Amuc_0547 Biopolymer transporter ExbD in Akkermansia muciniphila

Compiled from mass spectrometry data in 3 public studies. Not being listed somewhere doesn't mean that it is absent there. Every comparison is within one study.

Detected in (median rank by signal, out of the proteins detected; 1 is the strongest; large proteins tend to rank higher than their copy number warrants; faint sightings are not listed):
- cultured cells — rank 280 of 950 (2 studies, 200 to 360)
- feces (Mus musculus with Bacteroides caecimuris with Akkermansia muciniphila) — rank 2300 of 3900 (1 study)

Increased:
- feces of gnotobiotic mice colonized with Bacteroides caecimuris | added Akkermansia muciniphila vs Bacteroides caecimuris alone, in control mice | quantified only in wild type, +Akkermansia (n=6)
- feces of gnotobiotic mice colonized with Bacteroides caecimuris | added Akkermansia muciniphila vs Bacteroides caecimuris alone, in Hsp60-deleted mice | quantified only in Hsp60 deletion, +Akkermansia (n=6)